Title: Slc9b2 Sodium/hydrogen exchanger 9B2 in Mus musculus

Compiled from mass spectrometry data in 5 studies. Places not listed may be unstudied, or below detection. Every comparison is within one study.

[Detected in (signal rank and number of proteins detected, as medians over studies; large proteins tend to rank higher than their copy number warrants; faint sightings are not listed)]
• osteoclasts: no. 870 of 3400 (1 study)
• thoracic aorta: no. 2500 of 7900 (1 study)
• CD8+ T cells: no. 5100 of 7900 (1 study)

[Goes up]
• CD8+ T cells from wild-type mice; CD3/CD28 stimulation for 48 h vs not stimulated, Foxk1 knockout: quantified only in KO 48 h (n=4)
• tibial cortical bone of adult male C57BL/6JCrl mice with bone marrow removed; adenine-induced chronic kidney disease vs control diet, both vehicle-treated: 2.5x (n=5)